Daidzein

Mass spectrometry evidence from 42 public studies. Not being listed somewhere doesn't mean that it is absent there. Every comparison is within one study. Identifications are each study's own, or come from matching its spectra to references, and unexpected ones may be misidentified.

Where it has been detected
- blood serum (Mus musculus)  8 studies
- feces (Homo sapiens)  4 studies
- cecal contents (Mus musculus)  4 studies
- blood plasma (Mus musculus)  4 studies
- blood serum (Homo sapiens)  3 studies
- urine (Homo sapiens)  3 studies
- small intestine contents (Mus musculus)  2 studies
- liver (Mus musculus)  2 studies
- colon contents (Mus musculus)  2 studies
- right ventricle (Rattus norvegicus)  2 studies
- feces (microbial community with Homo sapiens)  2 studies
- feces (Felis catus)  1 study
- edible part (Glycine max)  1 study
- saliva (Homo sapiens)  1 study
- intestinal lumen (Homo sapiens)  1 study
- stool (Homo sapiens)  1 study
- blood plasma (Homo sapiens)  1 study
- cecal contents (Mus musculus with Clostridioides difficile)  1 study
- lung (Mus musculus)  1 study
- feces (Mus musculus)  1 study
- cecal contents (Mus musculus with Clostridium sporogenes)  1 study
- feces (Mus musculus with Clostridium sporogenes)  1 study
- urine (Mus musculus)  1 study
- cecal contents (Mus musculus with Bacteroides thetaiotaomicron with Clostridium sporogenes with Escherichia coli)  1 study
- cecal contents (Mus musculus with Bacteroides thetaiotaomicron with Clostridium sporogenes with Escherichia coli with Clostridioides difficile)  1 study
- blood plasma (Mus musculus with Plasmodium chabaudi)  1 study
- cecum (Mus musculus with Escherichia coli)  1 study
- cecum (Mus musculus)  1 study
- cecal contents (Mus musculus with Eggerthella lenta)  1 study
- large intestine contents (Mus musculus)  1 study
- large intestine contents (Mus musculus with Eggerthella lenta)  1 study
- small intestine contents (Mus musculus with Eggerthella lenta)  1 study
- colon mucosa (Mus musculus)  1 study
- stomach contents (Mus musculus)  1 study
- proximal small intestine contents (Mus musculus)  1 study
- mid small intestine contents (Mus musculus)  1 study
- distal small intestine contents (Mus musculus)  1 study
- blood plasma (Rattus norvegicus)  1 study
- feces (Sus scrofa)  1 study
- feces (microbial community with Canis lupus familiaris)  1 study

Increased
- serum of adult male C57BL/6J mice; antibiotic cocktail vs normal drinking water, both exposed to air: 2.3-fold (n=7)
- serum of adult mice; chronic 1% CCl4 vs olive oil control: 1.7-fold (n=6)
- serum of male student race walkers; 22 h after race walking vs before exercise: 3-fold (n=19)
- luminal contents of the cecum of C57BL/6 mice; amoxicillin vs vehicle: 3.9-fold (n=6)
- feces of healthy adult domestic shorthair research cats; clindamycin with synbiotic (end of 21-day treatment) vs baseline: 7.6-fold (n=7)
- lung tissue of adult male C57BL/6J mice; antibiotics vs control water, both in air: 2-fold (n=7)

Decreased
- serum of 6-week-old female CB-17 SCID mice; high-fat diet vs normal diet: quantified only in Normal diet (n=5)
- caecal contents of adult male conventional C57BL/6J mice; restraint stress (collected immediately) vs naive: 3.6-fold (n=7)
- caecal contents of adult male conventional C57BL/6J mice; restraint stress (collected 45 min later) vs naive: 3-fold (n=7)
- liver of adult male C57BL/6 mice; daytime feeding vs night feeding, collected at ZT23: 9.6-fold (n=3)